Title: Neurospora crassa nip-1 – Eukaryotic translation initiation factor 3 subunit C

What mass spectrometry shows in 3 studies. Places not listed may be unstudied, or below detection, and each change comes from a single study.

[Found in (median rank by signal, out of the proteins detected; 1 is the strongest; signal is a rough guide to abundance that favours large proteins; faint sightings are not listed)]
- conidia	#76 of 3600 (1 study)
- mycelium	#81 of 3600 (1 study)
- cultured cells	#120 of 3200 (2 studies, 46 to 200)